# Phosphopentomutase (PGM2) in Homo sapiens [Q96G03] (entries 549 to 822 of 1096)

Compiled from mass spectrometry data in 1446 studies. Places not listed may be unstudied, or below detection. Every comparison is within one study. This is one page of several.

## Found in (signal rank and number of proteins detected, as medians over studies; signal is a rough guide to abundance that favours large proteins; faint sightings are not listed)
- breast lobules	rank 560 of 900 (1 study)
- MDA-MB-415 cells	rank 1200 of 4000 (1 study)
- SU.86.86 cells	rank 1700 of 7900 (1 study)
- femoral artery	rank 1100 of 3600 (1 study)
- jejunal mucosa	rank 1500 of 6400 (1 study)
- cerebral organoids	rank 1500 of 6500 (6 studies, 1300 to 3100)
- vertebra bone marrow	rank 1400 of 5400 (1 study)
- neurons	rank 1400 of 5800 (1 study)
- IMR-90 cells	rank 1600 of 7500 (1 study)
- bone marrow mesenchymal stem cells	rank 1200 of 4000 (3 studies, 680 to 1300)
- RPE1 cells	rank 1200 of 3800 (4 studies, 650 to 1300)
- primary hepatocytes	rank 1300 of 4900 (3 studies, 96 to 1400)
- high-grade glioma	rank 1100 of 3500 (2 studies, 1000 to 1200)
- lung alveoli	rank 780 of 1700 (1 study)
- rectal cancer	rank 1200 of 4000 (1 study)
- NT2-D1 cells	rank 1300 of 4800 (1 study)
- air-liquid interface bronchial epithelial cultures (Homo sapiens with Rhinovirus C)	rank 830 of 1900 (1 study)
- Huh7 cells (Homo sapiens with MERS coronavirus)	rank 1600 of 6900 (1 study)
- olfactory neuroepithelial cells	rank 1000 of 2900 (1 study)
- ventricular zone	rank 980 of 2600 (1 study)
- QH cells	rank 1100 of 3500 (1 study)
- HepG2 cells	rank 1500 of 5800 (21 studies, middle half 1100 to 1800)
- keratinocytes	rank 1200 of 4100 (6 studies, 860 to 1700)
- epithelial cells	rank 1000 of 2900 (1 study)
- iris	rank 1000 of 2800 (1 study)
- CD4+ T cells	rank 1400 of 5200 (4 studies, 230 to 3400)
- PL45 cells	rank 970 of 2500 (1 study)
- HPAC cells	rank 950 of 2400 (3 studies, 850 to 1100)
- iPSC-derived midbrain dopaminergic neurons	rank 1600 of 6800 (2 studies, 1300 to 1900)
- pheochromocytoma cells	rank 1200 of 3600 (1 study)
- bone marrow stromal cells	rank 1000 of 2800 (2 studies, 980 to 1100)
- Huh1 cells	rank 1500 of 5900 (2 studies, 1300 to 1700)
- Expi293F cells	rank 1100 of 3400 (1 study)
- ACHN cells	rank 1100 of 3400 (1 study)
- BT-549 cells	rank 1500 of 5900 (4 studies, 1300 to 2000)
- UM-UC-3 cells	rank 1300 of 4100 (2 studies, 540 to 2000)
- WaGa cells (Homo sapiens with Merkel cell polyomavirus)	rank 1300 of 4200 (1 study)
- Caco-2 cells (Homo sapiens with Severe acute respiratory syndrome coronavirus 2)	rank 1400 of 5100 (4 studies, 390 to 2200)
- sweat	rank 600 of 920 (2 studies, 580 to 620)
- A549-ACE2 cells	rank 1500 of 5700 (3 studies, 950 to 3100)
- myoblasts (Homo sapiens with Zika virus)	rank 1100 of 3300 (1 study)
- low-grade serous ovarian cancer cells	rank 1200 of 3400 (1 study)
- fibroblasts	rank 1500 of 5700 (6 studies, 790 to 3300)
- oral squamous cell carcinoma tissue	rank 820 of 1700 (1 study)
- induced pluripotent stem cells	rank 1700 of 7500 (16 studies, middle half 1400 to 2100)
- MD55A3 cells	rank 1700 of 7700 (1 study)
- A549-ACE2 cells (Homo sapiens with Severe acute respiratory syndrome coronavirus 2)	rank 1500 of 5700 (3 studies, 850 to 3300)
- H1975 cells	rank 1100 of 3000 (1 study)
- KURAMOCHI cells	rank 1400 of 5100 (1 study)
- gingival fibroblasts (Homo sapiens with Human alphaherpesvirus 1)	rank 1400 of 5200 (1 study)
- CHME3 cells	rank 1200 of 3800 (1 study)
- T2 cells	rank 1400 of 4700 (1 study)
- SW480 cells	rank 1700 of 6700 (8 studies, middle half 1300 to 1800)
- OMM2.3 cells	rank 1200 of 3300 (1 study)
- 143B cells	rank 1400 of 4500 (1 study)
- brown adipocytes	rank 1100 of 3100 (1 study)
- tumor pericytes	rank 1500 of 5600 (1 study)
- kidney tubules	rank 1400 of 5000 (1 study)
- soleus muscle	rank 1400 of 4700 (2 studies, 1300 to 1500)
- AC16 cells (Homo sapiens with Severe acute respiratory syndrome coronavirus 2)	rank 1300 of 4400 (1 study)
- myoblasts	rank 1100 of 2700 (2 studies, 1000 to 1100)
- Huh7 cells (Homo sapiens with Severe acute respiratory syndrome coronavirus 2)	rank 1600 of 5900 (2 studies, 1300 to 1800)
- stem cell-derived islets	rank 1400 of 4700 (1 study)
- MNT-1 cells	rank 1600 of 5800 (2 studies, 900 to 2200)
- blastocyst	rank 1600 of 5800 (1 study)
- HMy2.C1R cells	rank 1800 of 7700 (1 study)
- jejunal enteroids	rank 1700 of 6700 (1 study)
- CHLA-266 cells	rank 1100 of 2700 (1 study)
- HCC1937 cells	rank 1300 of 4100 (1 study)
- podocytes	rank 1100 of 2700 (2 studies, 840 to 1300)
- MKN cells	rank 970 of 2200 (1 study)
- A431/CCKBR cells	rank 1200 of 3500 (1 study)
- BT-474 cells	rank 1600 of 5800 (4 studies, 1200 to 2400)
- MUTZ-3 cells	rank 1300 of 4200 (1 study)
- Caki-1 cells	rank 1100 of 2800 (2 studies, 900 to 1300)
- CA1 region of hippocampus	rank 1500 of 5300 (1 study)
- NCH82 cells	rank 1100 of 2600 (1 study)
- AMO-1 cells	rank 1500 of 5300 (1 study)
- cerebellum	rank 1300 of 3700 (5 studies, 920 to 1500)
- MDA-MB-436 cells	rank 850 of 1600 (1 study)
- OVSAHO cells	rank 1500 of 5000 (1 study)
- HFF-1 cells	rank 1400 of 4700 (4 studies, 1200 to 2800)
- prostate cancer cells	rank 1900 of 8400 (2 studies, 1300 to 2600)
- cerebral cortex	rank 1600 of 5500 (4 studies, 1400 to 2200)
- white matter	rank 1500 of 5200 (2 studies, 1400 to 1700)
- HD-MB03 cells	rank 1400 of 4300 (2 studies)
- dental pulp stem cells	rank 1400 of 4400 (1 study)
- cardiac organoids	rank 1500 of 5200 (2 studies, 1300 to 1800)
- SW480 and SW620 cells	rank 1300 of 3700 (1 study)
- differentiated SH-SY5Y cells	rank 780 of 1300 (1 study)
- D283 Med cells	rank 2100 of 9600 (1 study)
- BLM cells	rank 1900 of 7700 (1 study)
- amnion	rank 990 of 2100 (1 study)
- hippocampal graft (Homo sapiens with Mus musculus)	rank 1900 of 7600 (1 study)
- C1R cells	rank 1000 of 2200 (1 study)
- HFFF2 cells	rank 1800 of 6700 (1 study)
- medulla oblongata	rank 1200 of 2900 (1 study)
- intervertebral disc	rank 810 of 1400 (1 study)
- valve interstitial cells	rank 1900 of 7600 (1 study)
- 2-cell embryo	rank 1700 of 6100 (1 study)
- dorsolateral prefrontal cortex	rank 1200 of 2800 (1 study)
- left ventricle	rank 1500 of 5000 (5 studies, 1300 to 1900)
- A549 cells (Homo sapiens with Influenza A virus)	rank 1800 of 7100 (4 studies, 1700 to 1900)
- pancreatic cancer cell lines	rank 1300 of 3500 (1 study)
- entorhinal cortex	rank 1500 of 4800 (1 study)
- intervertebral disc (Homo sapiens with Mycobacterium tuberculosis)	rank 820 of 1400 (1 study)
- brain organoids (Homo sapiens with Oropouche virus)	rank 1600 of 5200 (1 study)
- bile duct	rank 1100 of 2800 (2 studies, 530 to 1800)
- bone marrow mesenchymal stromal cells	rank 1500 of 4800 (2 studies, 1000 to 2100)
- aortic smooth muscle cells	rank 1600 of 5300 (1 study)
- JHOC-5 cells	rank 1800 of 6900 (2 studies, 1300 to 2400)
- HaCaT cells	rank 1400 of 3900 (7 studies, 550 to 2000)
- NB1 cells	rank 2000 of 8300 (2 studies, 2000 to 2100)
- melanoma tumor	rank 1200 of 2700 (1 study)
- jejunal enterocytes	rank 1700 of 6200 (1 study)
- SiHa cells (Homo sapiens with Human papillomavirus type 16)	rank 1400 of 3900 (1 study)
- H4 neuroglioma cells	rank 1300 of 3500 (1 study)
- differentiated neurons	rank 1300 of 3200 (1 study)
- patient-derived glioblastoma cells	rank 1400 of 4100 (1 study)
- dermal fibroblasts	rank 1700 of 5700 (9 studies, middle half 1600 to 2100)
- Caco-2 cells	rank 1600 of 4900 (6 studies, 1400 to 1800)
- RPMI-8226 cells	rank 1800 of 6200 (2 studies, 1400 to 2100)
- prefrontal cortex	rank 1600 of 5100 (2 studies, 1100 to 2100)
- SK-OV-3 cells	rank 1500 of 4400 (4 studies, 1200 to 1800)
- AsPC-1 cells	rank 1400 of 4000 (3 studies, 1400 to 1600)
- KM12 cells	rank 1700 of 5500 (2 studies, 410 to 2900)
- HK-2 cells	rank 1500 of 4600 (2 studies, 1200 to 1900)
- iPSC-derived endothelial cells	rank 1800 of 6700 (1 study)
- LM3 cells	rank 1600 of 5300 (1 study)
- frontal lobe	rank 1200 of 3000 (1 study)
- NUGC cells	rank 1100 of 2200 (1 study)
- MKL-1 cells (Homo sapiens with Merkel cell polyomavirus)	rank 1400 of 3900 (1 study)
- low-grade serous ovarian carcinoma cell lines	rank 1700 of 5500 (1 study)
- ascending colon	rank 1100 of 2300 (1 study)
- HFF-1 cells (Homo sapiens with Monkeypox virus)	rank 1300 of 3000 (1 study)
- glioma stem cells	rank 2100 of 8500 (2 studies, 1900 to 2400)
- Panc-1 cells	rank 1800 of 6200 (6 studies, 1100 to 2400)
- SCC61 cells	rank 1300 of 3300 (1 study)
- colon cancer cells	rank 1800 of 6100 (1 study)
- RPTEC/TERT1 cells	rank 1300 of 3300 (2 studies, 980 to 1700)
- U-87 MG cells	rank 2000 of 7400 (3 studies, 1600 to 2900)
- ovary	rank 1400 of 3600 (2 studies, 990 to 1800)
- subcutaneous adipose tissue	rank 1300 of 3100 (4 studies, 620 to 2400)
- Huh7 xenograft tumor (Homo sapiens with Mus musculus)	rank 1500 of 4400 (1 study)
- neuroblastoma cells	rank 1200 of 2700 (2 studies, 940 to 1500)
- Mast97 cells	rank 2200 of 8700 (1 study)
- HK-2 cells (Homo sapiens with Severe acute respiratory syndrome coronavirus 2)	rank 1500 of 4300 (1 study)
- MIA PaCa-2 cells	rank 1800 of 5600 (10 studies, middle half 1500 to 2000)
- pancreatic ductal adenocarcinoma cells	rank 900 of 1400 (1 study)
- K029A cells	rank 1900 of 6600 (1 study)
- LGG275 astrocytoma cells	rank 1700 of 5300 (1 study)
- cardiac fibroblasts	rank 1300 of 3200 (2 studies, 1300 to 1400)
- Purkinje cells	rank 1400 of 3400 (1 study)
- Caki-2 cells	rank 1400 of 3300 (1 study)
- A549 cells	rank 1900 of 6500 (24 studies, middle half 1600 to 2400)
- placental villi	rank 1400 of 3200 (1 study)
- iPS cells	rank 1500 of 3800 (4 studies, 1200 to 2700)
- NIH:OVCAR-3 cells	rank 1700 of 4900 (1 study)
- craniopharyngioma	rank 1800 of 5300 (1 study)
- 2102Ep cells	rank 1400 of 3200 (1 study)
- BE(2)-C cells	rank 1800 of 5400 (2 studies, 1300 to 2200)
- skeletal muscle myotubes	rank 1400 of 3400 (2 studies)
- Capan-2 cells	rank 1200 of 2400 (3 studies, 920 to 1200)
- placental villi (Homo sapiens with Zika virus)	rank 1400 of 3200 (1 study)
- ReN-derived astrocytes	rank 1200 of 2300 (1 study)
- HGEK-16 gingival keratinocytes (Homo sapiens with Aggregatibacter aphrophilus with Aggregatibacter actinomycetemcomitans)	rank 1400 of 3300 (1 study)
- menstrual blood-derived mesenchymal stem cells	rank 880 of 1300 (1 study)
- renal proximal tubular epithelial cells (Homo sapiens with BK polyomavirus)	rank 2100 of 7500 (1 study)
- pancreatic β-like cell spheroids	rank 1200 of 2400 (1 study)
- HGEK-16 gingival keratinocytes (Homo sapiens with Aggregatibacter aphrophilus)	rank 1400 of 3300 (1 study)
- HPAF-II cells	rank 1300 of 2700 (3 studies, 840 to 1400)
- Hs 766T cells	rank 1300 of 2700 (1 study)
- renal proximal tubular epithelial cells	rank 2200 of 7500 (1 study)
- pancreatic cancer cells	rank 2000 of 6300 (3 studies, 1100 to 2400)
- SK-N-BE(2) cells (Homo sapiens with Human alphaherpesvirus 3)	rank 1900 of 5600 (1 study)
- cortical plate	rank 1300 of 2600 (1 study)
- SK-BR-3 cells	rank 1900 of 5600 (3 studies, 1300 to 2600)
- teratoma	rank 1500 of 3400 (1 study)
- HPDE cells	rank 1300 of 2500 (1 study)
- WI-38 cells	rank 1300 of 2500 (1 study)
- lung microvascular endothelial cells	rank 1700 of 4600 (1 study)
- hepatic stellate cells	rank 2100 of 6400 (1 study)
- SUIT-2 cells	rank 1200 of 2300 (2 studies, 1200 to 1300)
- Patu-T cells	rank 1400 of 2800 (1 study)
- LNCaP-abl cells	rank 1100 of 1900 (1 study)
- germinal vesicle oocytes	rank 2000 of 6000 (1 study)
- KYSE-270 cells	rank 2400 of 8300 (1 study)
- cerebellar cortex	rank 1000 of 1500 (1 study)
- PANC-1 and stellate cell co-culture	rank 1200 of 2000 (1 study)
- OMM2.5 cells	rank 1500 of 3400 (1 study)
- SNU-387 cells	rank 2100 of 6300 (2 studies, 1900 to 2300)
- HGEK-16 gingival keratinocytes (Homo sapiens with Aggregatibacter actinomycetemcomitans)	rank 1500 of 3300 (1 study)
- iPSC-derived podocytes	rank 1500 of 3400 (1 study)
- anterior lens capsule	rank 2000 of 5500 (1 study)
- CHP-212 cells	rank 1200 of 1900 (1 study)
- trigeminal ganglion	rank 1300 of 2300 (1 study)
- A549 cells (Homo sapiens with Influenza B virus)	rank 1900 of 5300 (1 study)
- WM-266-4 cells	rank 1300 of 2500 (1 study)
- CaOV3 cells	rank 1900 of 5000 (1 study)
- DKFZ-BT40 cells	rank 2000 of 5600 (1 study)
- hESC-derived organoids	rank 2300 of 7200 (1 study)
- myotubes	rank 1600 of 3500 (2 studies, 860 to 2300)
- MCF7-TR cells	rank 1500 of 3100 (1 study)
- muscle-tendon tissue	rank 1500 of 3000 (1 study)
- ChiPS4 cells	rank 1700 of 3900 (1 study)
- CFPAC-1 cells	rank 1300 of 2200 (2 studies, 1200 to 1300)
- SK-MEL-239 cells	rank 1900 of 4700 (1 study)
- HCT-15 cells	rank 2100 of 5900 (2 studies, 1100 to 3200)
- Hs 578T cells	rank 2100 of 5600 (2 studies, 1200 to 2900)
- cardiac microtissue	rank 1600 of 3300 (1 study)
- DKFZ-BT66 cells	rank 2100 of 5700 (1 study)
- C3A cells	rank 1600 of 3400 (1 study)
- NLF cells	rank 1700 of 3600 (1 study)
- H4 cells	rank 2000 of 5100 (1 study)
- SK-N-SH cells (Homo sapiens with West Nile virus)	rank 1600 of 3200 (1 study)
- induced neurons	rank 2200 of 5900 (5 studies, 1600 to 2400)
- diffuse intrinsic pontine glioma cells	rank 1400 of 2600 (1 study)
- WPMY-1 cells	rank 1600 of 3100 (1 study)
- substantia nigra	rank 2000 of 5000 (2 studies, 1600 to 2500)
- skeletal muscle	rank 1800 of 4200 (5 studies, 1100 to 2900)
- iPSC-derived dopaminergic neurons	rank 2700 of 8800 (1 study)
- iPSC-derived neurons	rank 2300 of 6800 (6 studies, 1800 to 3800)
- frontal cortex	rank 1800 of 3900 (4 studies, 770 to 2300)
- BT40 cells	rank 2000 of 4600 (1 study)
- PC-3 and PC-3M cells	rank 1500 of 2600 (1 study)
- pluripotent stem cell-derived neurons	rank 1800 of 4100 (1 study)
- NBL-S cells	rank 1800 of 3900 (1 study)
- Huh7 cells (Homo sapiens with Zika virus)	rank 1200 of 1800 (1 study)
- BT12 cells	rank 1400 of 2400 (1 study)
- kidney organoids	rank 1800 of 3800 (2 studies, 1400 to 2200)
- dentate gyrus	rank 2100 of 4900 (1 study)
- HGEK-16 gingival keratinocytes	rank 1600 of 3100 (1 study)
- cultured adipocytes	rank 2300 of 6000 (1 study)
- H9 embryonic stem cells	rank 2000 of 4600 (1 study)
- right atrial appendage	rank 1900 of 3900 (1 study)
- C-28/I2 cells	rank 1900 of 3800 (1 study)
- astrocytes	rank 1900 of 4000 (3 studies, 1100 to 2000)
- premotor cortex	rank 1800 of 3700 (1 study)
- KMS-34 cells	rank 2100 of 4700 (1 study)
- iPSC-derived cortical neurons	rank 2200 of 5500 (2 studies, 1700 to 2800)
- hTERT-BJ-5ta fibroblasts	rank 1500 of 2300 (1 study)
- iPSC-derived midbrain progenitor cells	rank 2500 of 6700 (1 study)
- parietal cortex	rank 1800 of 3700 (1 study)
- iPSC-derived cardioids	rank 2100 of 4600 (1 study)
- 451Lu cells	rank 1900 of 4000 (1 study)
- H1792 cells	rank 1700 of 2900 (1 study)
- astrocytes (Homo sapiens with Severe acute respiratory syndrome coronavirus 2)	rank 2300 of 5600 (1 study)
- SK-N-SH cells (Homo sapiens with Japanese encephalitis virus)	rank 1800 of 3200 (1 study)
- RD cells	rank 2800 of 7700 (2 studies, 2500 to 3000)
- A549 cells (Homo sapiens with Severe acute respiratory syndrome coronavirus 2)	rank 2100 of 4500 (3 studies, 1600 to 2600)
- SU-DIPGXIII cells	rank 1600 of 2600 (1 study)
- astrocytes (Homo sapiens with Human immunodeficiency virus 1 with Severe acute respiratory syndrome coronavirus 2)	rank 2400 of 5600 (1 study)
- adipose-derived stem cells	rank 1800 of 3100 (1 study)
- MO3.13 cells	rank 1800 of 3200 (1 study)
- myocardium	rank 1700 of 2800 (1 study)
- occipital cortex	rank 2000 of 3800 (1 study)
- N/TERT-1 keratinocytes	rank 2600 of 6900 (1 study)
- iPSC-derived cardiac cells	rank 2600 of 6800 (1 study)
- NCI-H23 cells	rank 2500 of 6100 (2 studies, 860 to 4100)
- SK-N-BE(2)-C cells	rank 2200 of 4700 (1 study)
- glioblastoma stem cells	rank 1900 of 3400 (1 study)
- bladder cancer cell lines	rank 2300 of 4900 (1 study)
- SK-N-SH cells	rank 1900 of 3300 (1 study)
- OVCAR-3 cells	rank 3100 of 8700 (2 studies, 2000 to 4200)
- HMC3 cells	rank 3000 of 8100 (2 studies, 1500 to 4400)
- neuroepithelial stem cells	rank 1900 of 3200 (1 study)
- EBC-1 cells	rank 2900 of 7100 (1 study)
- intracellular in epithelial cells (Pseudomonas aeruginosa with Homo sapiens)	rank 2200 of 4200 (1 study)
- VM-Cub-1 cells	rank 1700 of 2400 (1 study)
- MAST109 cells	rank 3200 of 8700 (1 study)
- hippocampus	rank 2200 of 4200 (3 studies, 1300 to 2300)
- KCNR cells	rank 3200 of 8700 (1 study)
- iPSC-derived cardiomyocyte differentiation culture	rank 2300 of 4400 (1 study)
- heart	rank 2300 of 4200 (3 studies, 1100 to 2600)